# mitochondrial ribosomal protein S31 (MRPS31), Equus caballus

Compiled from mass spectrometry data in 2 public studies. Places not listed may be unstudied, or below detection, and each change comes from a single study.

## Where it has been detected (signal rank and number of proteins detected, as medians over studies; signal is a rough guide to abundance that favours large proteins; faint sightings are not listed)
* right ventricle | no. 1300 of 4600 (1 study)
* left ventricle | no. 1500 of 4500 (1 study)
* right atrium | no. 1700 of 4800 (1 study)
* left atrium | no. 1500 of 3500 (2 studies, 1300 to 1700)